# Ube2q2l (E2 ubiquitin-conjugating enzyme), Mus musculus

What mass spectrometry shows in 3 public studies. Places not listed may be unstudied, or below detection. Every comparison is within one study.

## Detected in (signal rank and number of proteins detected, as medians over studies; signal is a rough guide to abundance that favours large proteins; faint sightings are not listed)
- oocytes and preimplantation embryos — no. 47 of 2600 (1 study)
- full-grown oocytes — no. 1100 of 4200 (1 study)

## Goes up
- Elp3 knockout vs control, both DMSO, in mouse EPP2 pancreatic cancer cells with doxycycline-induced Cas9: 3.1x (n=5)
- Ctu1 knockout vs control, both with 50 nM rapamycin, in mouse EPP2 pancreatic cancer cells with doxycycline-induced Cas9: 2.1x (n=5)
- Elp3 knockout vs control, both with 50 nM rapamycin, in mouse EPP2 pancreatic cancer cells with doxycycline-induced Cas9: 2.1x (n=5)
- 50 nM rapamycin (40 h) vs DMSO in Ctu1 knockout cells, in mouse EPP2 pancreatic cancer cells with doxycycline-induced Cas9: 3.1x (n=5)
- 50 nM rapamycin (40 h) vs DMSO in Elp3 knockout cells, in mouse EPP2 pancreatic cancer cells with doxycycline-induced Cas9: 1.5x (n=5)

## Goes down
- 4F mini-oocytes (day 21) vs in vivo fully grown oocytes, in oocyte-like cells (mini-oocytes) induced in culture from mouse embryonic stem cells vs fully grown oocytes collected from ovaries of mice: 20x (n=3)
- 8F mini-oocytes (day 21) vs in vivo fully grown oocytes, in oocyte-like cells (mini-oocytes) induced in culture from mouse embryonic stem cells vs fully grown oocytes collected from ovaries of mice: 19x (n=3)